## Bacillus subtilis Uncharacterized acyl-CoA thioester hydrolase YkhA (ykhA) [P49851]

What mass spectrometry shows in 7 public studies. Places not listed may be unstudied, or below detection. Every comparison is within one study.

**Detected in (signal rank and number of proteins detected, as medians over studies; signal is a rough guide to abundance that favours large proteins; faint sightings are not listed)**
cultured cells — no. 660 of 1700 (6 studies, 490 to 920)
pellicle biofilm — no. 1400 of 2500 (1 study)

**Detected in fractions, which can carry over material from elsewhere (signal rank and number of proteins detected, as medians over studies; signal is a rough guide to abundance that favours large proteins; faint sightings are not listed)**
cultured cells, soluble fraction — no. 470 of 1700 (1 study)

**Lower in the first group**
transition phase vs late exponential phase, wild type — Bacillus subtilis 168 cells grown in LB — 2× (n=4)
transition phase vs late exponential phase, ymcA deletion — Bacillus subtilis 168 cells grown in LB — 1.9× (n=4)
20 h vs 8 h of biofilm growth — pellicle biofilm of Bacillus subtilis NCIB 3610 — 2.4× (n=3)
32 h vs 8 h of biofilm growth — pellicle biofilm of Bacillus subtilis NCIB 3610 — 2.3× (n=3)